== Plasmodium falciparum PF3D7_1314500 (Transmembrane emp24 domain-containing protein, putative) ==

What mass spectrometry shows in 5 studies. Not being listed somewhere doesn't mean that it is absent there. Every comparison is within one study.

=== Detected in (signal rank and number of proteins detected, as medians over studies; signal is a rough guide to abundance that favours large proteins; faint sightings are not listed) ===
cultured cells	#650 of 3800 (2 studies, 530 to 770)
stage V gametocytes	#680 of 2300 (1 study)
gametocytes	#1800 of 4300 (1 study)
asexual blood stage (Plasmodium falciparum with Homo sapiens)	#2300 of 5900 (1 study)
cultured cells (Plasmodium falciparum with Homo sapiens)	#1700 of 2500 (1 study)